# Collagen alpha-2(XI) chain (Col11a2) in Mus musculus

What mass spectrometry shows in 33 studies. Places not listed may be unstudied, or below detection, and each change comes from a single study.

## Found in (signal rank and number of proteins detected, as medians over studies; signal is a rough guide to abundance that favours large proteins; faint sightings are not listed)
  forepaw — #160 of 3500 (1 study)
  tendon — #170 of 3000 (2 studies, 90 to 250)
  nucleus pulposus — #320 of 4300 (1 study)
  humerus — #79 of 240 (1 study)
  muscle-tendon junction — #410 of 3400 (1 study)
  soleus muscle — #700 of 4500 (4 studies, 300 to 760)
  cochlea — #410 of 1300 (1 study)
  blood plasma — #550 of 1200 (4 studies, 450 to 870)
  cone photoreceptors — #590 of 1100 (1 study)
  blood serum — #590 of 950 (2 studies, 560 to 610)
  cerebrospinal fluid — #730 of 1100 (1 study)
  femur — #1400 of 3700 (2 studies, 11 to 2800)
  quadriceps muscle — #1000 of 1800 (1 study)
  calvaria — #1900 of 4600 (1 study)
  cortical GFP-negative cells — #1900 of 4700 (1 study)
  thoracic aorta — #2700 of 7900 (1 study)
  skeletal muscle — #1900 of 3800 (5 studies, 310 to 2400)
  pelvis — #2600 of 6100 (1 study)
  forearm bone — #2700 of 6400 (1 study)
  embryonic fibroblasts — #4200 of 6600 (2 studies, 3300 to 5100)

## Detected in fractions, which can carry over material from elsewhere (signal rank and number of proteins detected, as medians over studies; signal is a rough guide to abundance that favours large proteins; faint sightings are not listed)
  tail tendon, high salt/SDS extract — #290 of 1100 (1 study)

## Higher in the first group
  day 15 vs day 13, in amniotic fluid of mouse fetuses: 6.1-fold (n=3)
  neonatal vs normal-hearing adult, in cochleae of male BALB/c mice vs cochleae of adult male BALB/c mice: 2-fold (n=3)
  oim/oim vs wild type, C57BL/6J background, in tail tendon of 18-week-old female C57BL/6J mice, high-salt and SDS extract fraction: 6.7-fold (n=3)
  proximal tubule megalin deletion vs Cre-negative control, before cardiac arrest and CPR, in 24 h urine collections from adult LRP2(fl/fl);apoE-Cre mice: 13-fold (n=2)

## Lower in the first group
  5 days after Trypanosoma brucei brucei infection vs before infection, in control Black mice, in blood plasma of C57BL/6 (Black) mice: 25-fold (n=4)
  5 days after Trypanosoma brucei brucei infection vs before infection, in haptoglobin-knockout mice, in blood plasma of haptoglobin-knockout mice: 13-fold (n=4)
  12 days after Trypanosoma brucei brucei infection vs before infection, in control Black mice, in blood plasma of C57BL/6 (Black) mice: 11-fold (n=3)
  12 days after Trypanosoma brucei brucei infection vs before infection, in haptoglobin-knockout mice, in blood plasma of haptoglobin-knockout mice: 7.6-fold (n=3)
  CYLD-deficient vs wild-type, day 3 of reprogramming, in mouse embryonic fibroblasts and early iPSC colonies during reprogramming with Yamanaka factors: 2.3-fold (n=3)
  CYLD-deficient vs wild-type, day 4 of reprogramming, in mouse embryonic fibroblasts and early iPSC colonies during reprogramming with Yamanaka factors: quantified only in WT day 4 (n=3)
  day 3 vs day 0 of reprogramming, wild-type, in mouse embryonic fibroblasts and early iPSC colonies during reprogramming with Yamanaka factors: 4-fold (n=3)
  day 3 vs day 0 of reprogramming, CYLD-deficient, in mouse embryonic fibroblasts and early iPSC colonies during reprogramming with Yamanaka factors: 6.4-fold (n=3)

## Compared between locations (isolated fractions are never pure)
  GFP-positive interneurons vs GFP-negative cells, both sham, in Mus musculus: 1.5-fold higher (n=6)